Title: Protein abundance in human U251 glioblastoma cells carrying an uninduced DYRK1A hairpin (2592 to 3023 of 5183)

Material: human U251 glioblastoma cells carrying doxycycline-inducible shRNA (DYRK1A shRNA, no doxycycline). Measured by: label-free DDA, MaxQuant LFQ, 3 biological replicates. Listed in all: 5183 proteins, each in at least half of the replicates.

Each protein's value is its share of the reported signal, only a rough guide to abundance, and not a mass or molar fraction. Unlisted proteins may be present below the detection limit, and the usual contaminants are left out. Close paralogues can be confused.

Bifunctional polynucleotide phosphatase/kinase (PNKP): 34 ppm; Ras-related protein Rab-5A (RAB5A): 34 ppm; Chloride channel CLIC-like protein 1 (CLCC1): 34 ppm; Ras-related protein Rab-5B (RAB5B): 34 ppm; Zinc transporter SLC39A7 (SLC39A7): 34 ppm; Small ribosomal subunit protein uS9m (MRPS9): 34 ppm; Exocyst complex component 8 (EXOC8): 34 ppm; Alpha-galactosidase A (GLA): 34 ppm; Large ribosomal subunit protein mL43 (MRPL43): 34 ppm; Small ribosomal subunit protein mS25 (MRPS25): 34 ppm; Pro-cathepsin H (CTSH): 34 ppm.
Neurogenic locus notch homolog protein 2 (NOTCH2): 34 ppm; Vacuolar protein sorting-associated protein 53 homolog (VPS53): 34 ppm; Ras-related protein Rab-9A (RAB9A): 34 ppm; ATP-dependent DNA helicase Q5 (RECQL5): 34 ppm; Motile sperm domain-containing protein 2 (MOSPD2): 34 ppm; Damage-control phosphatase ARMT1 (ARMT1): 34 ppm; Ras-related protein Rap-2c (RAP2C): 34 ppm; U6 snRNA-associated Sm-like protein LSm3 (LSM3): 34 ppm; Ribosome quality control complex subunit TCF25 (TCF25): 34 ppm; N-alpha-acetyltransferase 25, NatB auxiliary subunit (NAA25): 34 ppm; DISP complex protein LRCH3 (LRCH3): 34 ppm.
Large ribosomal subunit protein mL42 (MRPL42): 33 ppm; Methylthioribose-1-phosphate isomerase (MRI1): 33 ppm; Nucleolar complex protein 2 homolog (NOC2L): 33 ppm; Large subunit GTPase 1 homolog (LSG1): 33 ppm; Protein LSM14 homolog B (LSM14B): 33 ppm; Chromatin target of PRMT1 protein (CHTOP): 33 ppm; Ubiquinone biosynthesis protein COQ9, mitochondrial (COQ9): 33 ppm; V-type proton ATPase subunit S1 (ATP6AP1): 33 ppm; U6 snRNA-associated Sm-like protein LSm6 (LSM6): 33 ppm; Secretory carrier-associated membrane protein 2 (SCAMP2): 33 ppm; Protein LDOC1 (LDOC1): 33 ppm.
Calcium load-activated calcium channel (TMCO1): 33 ppm; Fibronectin type III domain-containing protein 3B (FNDC3B): 33 ppm; GDP-mannose 4,6 dehydratase (GMDS): 33 ppm; Serine/threonine-protein kinase N1 (PKN1): 33 ppm; Rho guanine nucleotide exchange factor 10 (ARHGEF10): 33 ppm; Anoctamin-10 (ANO10): 33 ppm; H/ACA ribonucleoprotein complex subunit 2 (NHP2): 33 ppm; Lymphocyte function-associated antigen 3 (CD58): 33 ppm; V-type proton ATPase 116 kDa subunit a 3 (TCIRG1): 33 ppm; Multiple inositol polyphosphate phosphatase 1 (MINPP1): 33 ppm; RNA-binding protein 27 (RBM27): 33 ppm.
Ubiquitin-conjugating enzyme E2 A (UBE2A): 33 ppm; Cleavage stimulation factor subunit 3 (CSTF3): 33 ppm; Regulator of MON1-CCZ1 complex (RMC1): 33 ppm; RNA helicase aquarius (AQR): 33 ppm; Protein sel-1 homolog 1 (SEL1L): 33 ppm; Dual specificity mitogen-activated protein kinase kinase 4 (MAP2K4): 33 ppm; Mitochondrial Rho GTPase 2 (RHOT2): 33 ppm; Osteoclast-stimulating factor 1 (OSTF1): 33 ppm; Exosome complex component RRP4 (EXOSC2): 33 ppm; Vacuolar protein sorting-associated protein 28 homolog (VPS28): 33 ppm; Kinesin-like protein KIF1B (KIF1B): 33 ppm.
H/ACA ribonucleoprotein complex subunit 1 (GAR1): 33 ppm; Syntaxin-binding protein 1 (STXBP1): 33 ppm; Autophagy protein 5 (ATG5): 33 ppm; DnaJ homolog subfamily C member 5 (DNAJC5): 32 ppm; UV excision repair protein RAD23 homolog A (RAD23A): 32 ppm; Arf-GAP with coiled-coil, ANK repeat and PH domain-containing protein 2 (ACAP2): 32 ppm; Protein farnesyltransferase/geranylgeranyltransferase type-1 subunit alpha (FNTA): 32 ppm; Intermembrane lipid transfer protein VPS13A (VPS13A): 32 ppm; Deoxyhypusine hydroxylase (DOHH): 32 ppm; Alpha-N-acetylglucosaminidase (NAGLU): 32 ppm; Methylosome subunit pICln (CLNS1A): 32 ppm.
Transmembrane protein 11, mitochondrial (TMEM11): 32 ppm; Matrix-remodeling-associated protein 7 (MXRA7): 32 ppm; DNA polymerase delta catalytic subunit (POLD1): 32 ppm; Nucleoporin Nup37 (NUP37): 32 ppm; SNARE-associated protein Snapin (SNAPIN): 32 ppm; Large ribosomal subunit protein mL50 (MRPL50): 32 ppm; Carboxymethylenebutenolidase homolog (CMBL): 32 ppm; AP-3 complex subunit sigma-1 (AP3S1): 32 ppm; Exosome complex component RRP42 (EXOSC7): 32 ppm; Contactin-associated protein 1 (CNTNAP1): 32 ppm; Probable rRNA-processing protein EBP2 (EBNA1BP2): 32 ppm.
Bridge-like lipid transfer protein family member 3A (BLTP3A): 32 ppm; Nuclear RNA export factor 1 (NXF1): 32 ppm; Serine/threonine-protein kinase TBK1 (TBK1): 32 ppm; Phosphatidylinositol 3-kinase regulatory subunit alpha (PIK3R1): 32 ppm; SWI/SNF-related matrix-associated actin-dependent regulator of chromatin subfamily B member 1 (SMARCB1): 32 ppm; Ras-related protein Rab-12 (RAB12): 32 ppm; [F-actin]-monooxygenase MICAL1 (MICAL1): 32 ppm; Guanine nucleotide-binding protein-like 3 (GNL3): 32 ppm; Nuclear pore complex protein Nup50 (NUP50): 32 ppm; Calcineurin subunit B type 1 (PPP3R1): 31 ppm; Glutamine--fructose-6-phosphate aminotransferase [isomerizing] 2 (GFPT2): 31 ppm.
Platelet-derived growth factor receptor alpha (PDGFRA): 31 ppm; Uncharacterized protein KIAA2013 (KIAA2013): 31 ppm; Migration and invasion enhancer 1 (MIEN1): 31 ppm; Eukaryotic translation initiation factor 4 gamma 3 (EIF4G3): 31 ppm; Mitochondrial peptide methionine sulfoxide reductase (MSRA): 31 ppm; Exosome complex component RRP41 (EXOSC4): 31 ppm; Small ribosomal subunit protein uS2m (MRPS2): 31 ppm; Septin-10 (SEPTIN10): 31 ppm; Plasma alpha-L-fucosidase (FUCA2): 31 ppm; Caveolin-2 (CAV2): 31 ppm; Phosphatidylinositol-3-phosphate phosphatase MTMR1 (MTMR1): 31 ppm.
Protein GOLM2 (GOLM2): 31 ppm; TGF-beta-activated kinase 1 and MAP3K7-binding protein 1 (TAB1): 31 ppm; Ubiquitin conjugation factor E4 B (UBE4B): 31 ppm; Transformer-2 protein homolog alpha (TRA2A): 31 ppm; HIG1 domain family member 1A, mitochondrial (HIGD1A): 31 ppm; Nuclear receptor-binding protein (NRBP1): 31 ppm; Serine/threonine-protein kinase PAK 4 (PAK4): 31 ppm; Arf-GAP domain and FG repeat-containing protein 1 (AGFG1): 31 ppm; CDGSH iron-sulfur domain-containing protein 2 (CISD2): 31 ppm; Oxaloacetate tautomerase FAHD1, mitochondrial (FAHD1): 31 ppm; Probable ATP-dependent RNA helicase DDX41 (DDX41): 31 ppm.
Reactive oxygen species modulator 1 (ROMO1): 31 ppm; Vam6/Vps39-like protein (VPS39): 31 ppm; Endoplasmic reticulum membrane protein complex subunit 7 (EMC7): 31 ppm; MICOS complex subunit MIC13 (MICOS13): 31 ppm; Deoxyribose-phosphate aldolase (DERA): 31 ppm; Glutamate--cysteine ligase catalytic subunit (GCLC): 31 ppm; Protein tyrosine phosphatase type IVA 2 (PTP4A2): 31 ppm; Torsin-1B (TOR1B): 31 ppm; Polymerase delta-interacting protein 3 (POLDIP3): 31 ppm; AP-1 complex subunit sigma-1A (AP1S1): 31 ppm; Sialidase-1 (NEU1): 31 ppm.
NBAS subunit of NRZ tethering complex (NBAS): 31 ppm; Colorectal mutant cancer protein (MCC): 31 ppm; Protein NipSnap homolog 3A (NIPSNAP3A): 30 ppm; Replication factor C subunit 1 (RFC1): 30 ppm; Electrogenic aspartate/glutamate antiporter SLC25A12, mitochondrial (SLC25A12): 30 ppm; Mannosyl-oligosaccharide 1,2-alpha-mannosidase IB (MAN1A2): 30 ppm; RAB11-binding protein RELCH (RELCH): 30 ppm; N-sulphoglucosamine sulphohydrolase (SGSH): 30 ppm; V-type proton ATPase 16 kDa proteolipid subunit c (ATP6V0C): 30 ppm; Zinc finger CCCH domain-containing protein 14 (ZC3H14): 30 ppm; Armadillo repeat-containing protein 10 (ARMC10): 30 ppm.
Kinetochore protein Spc25 (SPC25): 30 ppm; Mitochondrial import inner membrane translocase subunit Tim9 (TIMM9): 30 ppm; Small ribosomal subunit protein mS34 (MRPS34): 30 ppm; Zinc finger CCCH domain-containing protein 18 (ZC3H18): 30 ppm; Rab GTPase-binding effector protein 2 (RABEP2): 30 ppm; Serine protease 23 (PRSS23): 30 ppm; NCK-interacting protein with SH3 domain (NCKIPSD): 30 ppm; 5'-AMP-activated protein kinase subunit gamma-1 (PRKAG1): 30 ppm; Zinc transporter 7 (SLC30A7): 30 ppm; Transmembrane protein 70, mitochondrial (TMEM70): 30 ppm; Thyroid receptor-interacting protein 11 (TRIP11): 30 ppm.
Protein LZIC (LZIC): 30 ppm; SRSF protein kinase 1 (SRPK1): 30 ppm; CDGSH iron-sulfur domain-containing protein 1 (CISD1): 30 ppm; Serine/threonine-protein phosphatase 6 regulatory ankyrin repeat subunit A (ANKRD28): 30 ppm; Peroxisomal membrane protein PEX14 (PEX14): 30 ppm; Ankyrin repeat and LEM domain-containing protein 2 (ANKLE2): 30 ppm; U3 small nucleolar RNA-associated protein 15 homolog (UTP15): 30 ppm; Leucine zipper transcription factor-like protein 1 (LZTFL1): 30 ppm; Ras-related protein Rab-34 (RAB34): 30 ppm; Tripartite motif-containing protein 26 (TRIM26): 30 ppm; Transmembrane emp24 domain-containing protein 5 (TMED5): 30 ppm.
Glycogen synthase kinase-3 alpha (GSK3A): 30 ppm; Ubiquitin domain-containing protein UBFD1 (UBFD1): 30 ppm; MICOS complex subunit MIC26 (APOO): 30 ppm; General transcription factor IIF subunit 1 (GTF2F1): 30 ppm; Telomere length regulation protein TEL2 homolog (TELO2): 30 ppm; Peptidyl-prolyl cis-trans isomerase E (PPIE): 30 ppm; Large ribosomal subunit protein mL49 (MRPL49): 30 ppm; Ribosomal protein S6 kinase alpha-1 (RPS6KA1): 30 ppm; Calcium/calmodulin-dependent protein kinase type II subunit gamma (CAMK2G): 30 ppm; Bifunctional arginine demethylase and lysyl-hydroxylase JMJD6 (JMJD6): 30 ppm; TRIO and F-actin-binding protein (TRIOBP): 30 ppm.
Cytokine receptor-like factor 3 (CRLF3): 30 ppm; Enhancer of mRNA-decapping protein 3 (EDC3): 30 ppm; Protein RUFY3 (RUFY3): 30 ppm; Guanine nucleotide-binding protein G(q) subunit alpha (GNAQ): 30 ppm; Endoplasmic reticulum lectin 1 (ERLEC1): 30 ppm; Breast cancer anti-estrogen resistance protein 1 (BCAR1): 30 ppm; Synaptogyrin-2 (SYNGR2): 30 ppm; Carboxypeptidase Q (CPQ): 30 ppm; Lysosomal acid lipase/cholesteryl ester hydrolase (LIPA): 30 ppm; Cytosolic iron-sulfur assembly component 2B (CIAO2B): 30 ppm; Nucleoporin p58/p45 (NUP58): 30 ppm.
U4/U6 small nuclear ribonucleoprotein Prp31 (PRPF31): 30 ppm; DNA polymerase epsilon subunit 3 (POLE3): 29 ppm; Bystin (BYSL): 29 ppm; Oxysterol-binding protein-related protein 8 (OSBPL8): 29 ppm; Heme-binding protein 1 (HEBP1): 29 ppm; SH2/SH3 adapter protein NCK1 (NCK1): 29 ppm; tRNA (guanine(6)-N(2))-methyltransferase THUMP3 (THUMPD3): 29 ppm; Acyl-CoA 6-desaturase (FADS2): 29 ppm; Myomegalin (PDE4DIP): 29 ppm; CCR4-NOT transcription complex subunit 9 (CNOT9): 29 ppm; ATP-dependent zinc metalloprotease YME1L1 (YME1L1): 29 ppm.
DnaJ homolog subfamily A member 3, mitochondrial (DNAJA3): 29 ppm; H(+)/Cl(-) exchange transporter 7 (CLCN7): 29 ppm; Hydroxymethylglutaryl-CoA lyase, mitochondrial (HMGCL): 29 ppm; E3 ubiquitin-protein ligase Itchy homolog (ITCH): 29 ppm; Delta(14)-sterol reductase LBR (LBR): 29 ppm; RNA polymerase II subunit A C-terminal domain phosphatase (CTDP1): 29 ppm; Regulatory-associated protein of mTOR (RPTOR): 29 ppm; RNA demethylase ALKBH5 (ALKBH5): 29 ppm; Katanin p80 WD40 repeat-containing subunit B1 (KATNB1): 29 ppm; Signal recognition particle 19 kDa protein (SRP19): 29 ppm; Disks large-associated protein 4 (DLGAP4): 29 ppm.
Huntingtin-interacting protein 1 (HIP1): 29 ppm; Transcriptional regulator protein Pur-beta (PURB): 29 ppm; Negative elongation factor B (NELFB): 29 ppm; Geranylgeranyl transferase type-2 subunit beta (RABGGTB): 29 ppm; NADH dehydrogenase [ubiquinone] 1 subunit C2 (NDUFC2): 29 ppm; Aldehyde dehydrogenase X, mitochondrial (ALDH1B1): 29 ppm; E3 ubiquitin-protein ligase RNF114 (RNF114): 29 ppm; Phosphoenolpyruvate carboxykinase [GTP], mitochondrial (PCK2): 29 ppm; Kinetochore protein Nuf2 (NUF2): 29 ppm; Periodic tryptophan protein 2 homolog (PWP2): 29 ppm; Golgi SNAP receptor complex member 1 (GOSR1): 29 ppm.
Armadillo repeat-containing X-linked protein 3 (ARMCX3): 29 ppm; Paired amphipathic helix protein Sin3a (SIN3A): 29 ppm; 5'-3' exoribonuclease 1 (XRN1): 29 ppm; Ribosomal RNA processing protein 1 homolog B (RRP1B): 29 ppm; Splicing regulatory glutamine/lysine-rich protein 1 (SREK1): 29 ppm; Fanconi anemia group I protein (FANCI): 29 ppm; Glia-derived nexin (SERPINE2): 29 ppm; DNA polymerase beta (POLB): 29 ppm; Translocation protein SEC62 (SEC62): 29 ppm; E3 ubiquitin-protein ligase HECTD3 (HECTD3): 29 ppm; Rac GTPase-activating protein 1 (RACGAP1): 29 ppm.
NADH dehydrogenase [ubiquinone] 1 alpha subcomplex subunit 11 (NDUFA11): 29 ppm; Splicing factor 45 (RBM17): 29 ppm; COMM domain-containing protein 2 (COMMD2): 29 ppm; STE20/SPS1-related proline-alanine-rich protein kinase (STK39): 29 ppm; MICOS complex subunit MIC27 (APOOL): 29 ppm; Spermatid perinuclear RNA-binding protein (STRBP): 28 ppm; Large ribosomal subunit protein bL17m (MRPL17): 28 ppm; Lysine-specific demethylase 3B (KDM3B): 28 ppm; Glutaredoxin-1 (GLRX): 28 ppm; Sorting nexin-17 (SNX17): 28 ppm; Acyl-coenzyme A thioesterase 13 (ACOT13): 28 ppm.
Kinesin-like protein KIF13A (KIF13A): 28 ppm; General transcription factor 3C polypeptide 1 (GTF3C1): 28 ppm; Cytochrome c oxidase subunit 7C, mitochondrial (COX7C): 28 ppm; Large ribosomal subunit protein mL46 (MRPL46): 28 ppm; WD repeat-containing protein 91 (WDR91): 28 ppm; Serine/threonine-protein phosphatase 1 regulatory subunit 10 (PPP1R10): 28 ppm; Protein O-glucosyltransferase 3 (POGLUT3): 28 ppm; Small ribosomal subunit protein bS6m (MRPS6): 28 ppm; Integrator complex subunit 3 (INTS3): 28 ppm; Dehydrogenase/reductase SDR family member 7 (DHRS7): 28 ppm; Mth938 domain-containing protein (AAMDC): 28 ppm.
Ganglioside GM2 activator (GM2A): 28 ppm; Lysyl oxidase homolog 2 (LOXL2): 28 ppm; Integrator complex assembly factor BRAT1 (BRAT1): 28 ppm; MHC class I polypeptide-related sequence A (MICA): 28 ppm; Teneurin-2 (TENM2): 28 ppm; Heme oxygenase 2 (HMOX2): 28 ppm; Telomerase RNA component interacting RNase (TRIR): 28 ppm; Wings apart-like protein homolog (WAPL): 28 ppm; Probable ATP-dependent RNA helicase DDX27 (DDX27): 28 ppm; Ras GTPase-activating protein nGAP (RASAL2): 28 ppm; Coxsackievirus and adenovirus receptor (CXADR): 28 ppm.
LIM domain only protein 7 (LMO7): 28 ppm; PRA1 family protein 2 (PRAF2): 28 ppm; Iron-sulfur cluster assembly enzyme ISCU (ISCU): 28 ppm; Brefeldin A-inhibited guanine nucleotide-exchange protein 3 (ARFGEF3): 28 ppm; Dynactin subunit 6 (DCTN6): 28 ppm; E3 ubiquitin-protein ligase KCMF1 (KCMF1): 28 ppm; Double-stranded RNA-binding protein Staufen homolog 2 (STAU2): 28 ppm; Long-chain fatty acid transport protein 4 (SLC27A4): 28 ppm; Serine/threonine-protein kinase A-Raf (ARAF): 28 ppm; VPS35 endosomal protein-sorting factor-like (VPS35L): 28 ppm; Transcriptional regulator QRICH1 (QRICH1): 28 ppm.
Dual specificity mitogen-activated protein kinase kinase 3 (MAP2K3): 28 ppm; Urokinase-type plasminogen activator (PLAU): 28 ppm; Cytochrome c oxidase assembly factor 3 homolog, mitochondrial (COA3): 28 ppm; Calpain-5 (CAPN5): 28 ppm; Semaphorin-3C (SEMA3C): 28 ppm; Transmembrane protein 87A (TMEM87A): 28 ppm; Rho family-interacting cell polarization regulator 1 (RIPOR1): 27 ppm; WD repeat and HMG-box DNA-binding protein 1 (WDHD1): 27 ppm; AP2-associated protein kinase 1 (AAK1): 27 ppm; Target of Nesh-SH3 (ABI3BP): 27 ppm; NADH dehydrogenase [ubiquinone] 1 beta subcomplex subunit 5, mitochondrial (NDUFB5): 27 ppm.
Sterol 26-hydroxylase, mitochondrial (CYP27A1): 27 ppm; CTP synthase 2 (CTPS2): 27 ppm; Dihydroorotate dehydrogenase (quinone), mitochondrial (DHODH): 27 ppm; Ubiquitin-like modifier-activating enzyme 5 (UBA5): 27 ppm; [Pyruvate dehydrogenase (acetyl-transferring)] kinase isozyme 3, mitochondrial (PDK3): 27 ppm; DENN domain-containing protein 4C (DENND4C): 27 ppm; Tetranectin (CLEC3B): 27 ppm; Serpin B8 (SERPINB8): 27 ppm; Protein phosphatase 1A (PPM1A): 27 ppm; Rho GTPase-activating protein 5 (ARHGAP5): 27 ppm; Peptidylprolyl isomerase domain and WD repeat-containing protein 1 (PPWD1): 27 ppm.
SR-related and CTD-associated factor 8 (SCAF8): 27 ppm; Dephospho-CoA kinase domain-containing protein (DCAKD): 27 ppm; CCR4-NOT transcription complex subunit 10 (CNOT10): 27 ppm; Heat shock 70 kDa protein 13 (HSPA13): 27 ppm; Acyl-CoA synthetase short-chain family member 3, mitochondrial (ACSS3): 27 ppm; Transmembrane protein 263 (TMEM263): 27 ppm; Dynamin-binding protein (DNMBP): 27 ppm; Tryptophan--tRNA ligase, mitochondrial (WARS2): 27 ppm; TBC1 domain family member 15 (TBC1D15): 27 ppm; Threonine--tRNA ligase, mitochondrial (TARS2): 27 ppm; PH-interacting protein (PHIP): 27 ppm.
Pyrroline-5-carboxylate reductase 3 (PYCR3): 27 ppm; Ribonuclease H2 subunit A (RNASEH2A): 27 ppm; Small ribosomal subunit protein uS5m (MRPS5): 27 ppm; Alanine--tRNA ligase, mitochondrial (AARS2): 27 ppm; Tether containing UBX domain for GLUT4 (ASPSCR1): 27 ppm; Activating signal cointegrator 1 (TRIP4): 27 ppm; Phosphatidate cytidylyltransferase 2 (CDS2): 27 ppm; Elongin-A (ELOA): 27 ppm; Kinetochore-associated protein 1 (KNTC1): 27 ppm; Eukaryotic translation initiation factor 4E type 2 (EIF4E2): 27 ppm; Ferrochelatase, mitochondrial (FECH): 27 ppm.
Brefeldin A-inhibited guanine nucleotide-exchange protein 2 (ARFGEF2): 27 ppm; Ribosome quality control complex subunit NEMF (NEMF): 27 ppm; Mechanosensitive cation channel TMEM63A (TMEM63A): 27 ppm; Target of Myb1 membrane trafficking protein (TOM1): 27 ppm; Protein PAXX (PAXX): 27 ppm; Striatin-4 (STRN4): 27 ppm; Autophagy-related protein 9A (ATG9A): 27 ppm; Centrosomal protein of 131 kDa (CEP131): 26 ppm; THO complex subunit 5 (THOC5): 26 ppm; ER membrane protein complex subunit 3 (EMC3): 26 ppm; Rab5 GDP/GTP exchange factor (RABGEF1): 26 ppm.
Transmembrane protein 201 (TMEM201): 26 ppm; 60S ribosomal export protein NMD3 (NMD3): 26 ppm; Golgin subfamily A member 1 (GOLGA1): 26 ppm; ER membrane protein complex subunit 8 (EMC8): 26 ppm; Interleukin-1 receptor-associated kinase 1 (IRAK1): 26 ppm; NADH dehydrogenase [ubiquinone] 1 alpha subcomplex subunit 6 (NDUFA6): 26 ppm; Laminin subunit alpha-4 (LAMA4): 26 ppm; Ras-related protein Rab-23 (RAB23): 26 ppm; Quinone oxidoreductase PIG3 (TP53I3): 26 ppm; NADH dehydrogenase [ubiquinone] 1 beta subcomplex subunit 7 (NDUFB7): 26 ppm; Small ribosomal subunit protein mS31 (MRPS31): 26 ppm.
NADH dehydrogenase [ubiquinone] iron-sulfur protein 5 (NDUFS5): 26 ppm; Heat shock protein beta-8 (HSPB8): 26 ppm; Metaxin-1 (MTX1): 26 ppm; Small subunit processome component 20 homolog (UTP20): 26 ppm; Targeting protein for Xklp2 (TPX2): 26 ppm; Cleavage stimulation factor subunit 2 (CSTF2): 26 ppm; Protein-lysine N-trimethyltransferase SMYD5 (SMYD5): 26 ppm; Serine/threonine-protein kinase 4 (STK4): 26 ppm; Collagen alpha-2(V) chain (COL5A2): 26 ppm; Engulfment and cell motility protein 1 (ELMO1): 26 ppm; E3 ubiquitin-protein ligase RBBP6 (RBBP6): 26 ppm.
Peptidyl-prolyl cis-trans isomerase-like 3 (PPIL3): 26 ppm; ATP synthase F(0) complex subunit e, mitochondrial (ATP5ME): 26 ppm; N-terminal Xaa-Pro-Lys N-methyltransferase 1 (NTMT1): 26 ppm; Sialate O-acetylesterase (SIAE): 26 ppm; Copine-2 (CPNE2): 26 ppm; Isochorismatase domain-containing protein 2 (ISOC2): 26 ppm; CD2 antigen cytoplasmic tail-binding protein 2 (CD2BP2): 26 ppm; Peroxidasin homolog (PXDN): 26 ppm; DnaJ homolog subfamily B member 4 (DNAJB4): 26 ppm; TBC1 domain family member 24 (TBC1D24): 26 ppm; CCA tRNA nucleotidyltransferase 1, mitochondrial (TRNT1): 26 ppm.
Insulin-like growth factor 2 mRNA-binding protein 3 (IGF2BP3): 26 ppm; Sodium/hydrogen exchanger 6 (SLC9A6): 26 ppm; Protein RER1 (RER1): 26 ppm; Probable ATP-dependent RNA helicase DDX20 (DDX20): 26 ppm; E3 ubiquitin-protein ligase listerin (LTN1): 26 ppm; Maspardin (SPG21): 26 ppm; Protein prune homolog 2 (PRUNE2): 26 ppm; Small ribosomal subunit protein mS40 (MRPS18B): 26 ppm; Alpha-1,3/1,6-mannosyltransferase ALG2 (ALG2): 26 ppm; Protein ITPRID2 (ITPRID2): 26 ppm; Volume-regulated anion channel subunit LRRC8A (LRRC8A): 26 ppm.
KRR1 small subunit processome component homolog (KRR1): 26 ppm; mRNA-decapping enzyme 1A (DCP1A): 26 ppm; Centrosomal protein of 41 kDa (CEP41): 26 ppm; Ras-related protein Rab-7L1 (RAB29): 26 ppm; NADH-ubiquinone oxidoreductase chain 5 (MT-ND5): 25 ppm; Dehydrogenase/reductase SDR family member 7B (DHRS7B): 25 ppm; Cleavage stimulation factor subunit 2 tau variant (CSTF2T): 25 ppm; RNA-binding protein 12B (RBM12B): 25 ppm; Protein MON2 homolog (MON2): 25 ppm; Mitochondrial import receptor subunit TOM5 homolog (TOMM5): 25 ppm; RNA-binding protein 28 (RBM28): 25 ppm.
NADH dehydrogenase [ubiquinone] 1 beta subcomplex subunit 3 (NDUFB3): 25 ppm; Pre-mRNA-splicing factor ATP-dependent RNA helicase DHX16 (DHX16): 25 ppm; Tuftelin-interacting protein 11 (TFIP11): 25 ppm; Forkhead box protein K1 (FOXK1): 25 ppm; Glucose-induced degradation protein 8 homolog (GID8): 25 ppm; Centromere protein F (CENPF): 25 ppm; Small ribosomal subunit protein mS26 (MRPS26): 25 ppm; Synaptic vesicle glycoprotein 2A (SV2A): 25 ppm; Tetratricopeptide repeat protein 27 (TTC27): 25 ppm; DDB1- and CUL4-associated factor 1 (DCAF1): 25 ppm; RNA polymerase II-associated protein 1 (RPAP1): 25 ppm.
Bifunctional methylenetetrahydrofolate dehydrogenase/cyclohydrolase, mitochondrial (MTHFD2): 25 ppm; NAD(+) hydrolase SARM1 (SARM1): 25 ppm; Sphingomyelin phosphodiesterase (SMPD1): 25 ppm; Small ribosomal subunit protein mS35 (MRPS35): 25 ppm; Retinoblastoma-associated protein (RB1): 25 ppm; Cell cycle control protein 50A (TMEM30A): 25 ppm; Protein PAT1 homolog 1 (PATL1): 25 ppm; Conserved oligomeric Golgi complex subunit 5 (COG5): 25 ppm; Arpin (ARPIN): 25 ppm; ATP-dependent RNA helicase DDX54 (DDX54): 25 ppm; Signal peptidase complex subunit 1 (SPCS1): 25 ppm.
DNA ligase 1 (LIG1): 25 ppm; Poly(A) polymerase alpha (PAPOLA): 25 ppm; EARP and GARP complex-interacting protein 1 (EIPR1): 25 ppm; Kinesin-like protein KIF3A (KIF3A): 25 ppm; Kanadaptin (SLC4A1AP): 25 ppm; Rho guanine nucleotide exchange factor 18 (ARHGEF18): 25 ppm; Engulfment and cell motility protein 2 (ELMO2): 25 ppm; Branched-chain-amino-acid aminotransferase, mitochondrial (BCAT2): 25 ppm; Nitric oxide synthase-interacting protein (NOSIP): 25 ppm; Ras-related protein R-Ras (RRAS): 25 ppm; Fragile X messenger ribonucleoprotein 1 (FMR1): 25 ppm.
Guanidinoacetate N-methyltransferase (GAMT): 25 ppm; Kinesin light chain 4 (KLC4): 25 ppm; Serine/threonine-protein kinase WNK1 (WNK1): 25 ppm; COMM domain-containing protein 9 (COMMD9): 25 ppm; Cohesin subunit SA-1 (STAG1): 25 ppm; CCN family member 2 (CCN2): 25 ppm; ADP-ribose pyrophosphatase, mitochondrial (NUDT9): 25 ppm; Myotubularin (MTM1): 25 ppm; Iron-responsive element-binding protein 2 (IREB2): 25 ppm; Inactive hydroxysteroid dehydrogenase-like protein 1 (HSDL1): 25 ppm; Coiled-coil and C2 domain-containing protein 1B (CC2D1B): 25 ppm.
Cysteine desulfurase (NFS1): 25 ppm; Ran-binding protein 6 (RANBP6): 25 ppm; Endothelial protein C receptor (PROCR): 25 ppm; Nucleolar protein 11 (NOL11): 25 ppm; Small acidic protein (SMAP): 25 ppm; 5'-3' exonuclease PLD3 (PLD3): 25 ppm; CDKN2A-interacting protein (CDKN2AIP): 24 ppm; Plexin-A1 (PLXNA1): 24 ppm; Alpha-L-iduronidase (IDUA): 24 ppm; NADH dehydrogenase [ubiquinone] iron-sulfur protein 4, mitochondrial (NDUFS4): 24 ppm; Glutaredoxin-related protein 5, mitochondrial (GLRX5): 24 ppm.
Synaptosomal-associated protein 29 (SNAP29): 24 ppm; Protein diaphanous homolog 2 (DIAPH2): 24 ppm; Exosome complex component RRP43 (EXOSC8): 24 ppm.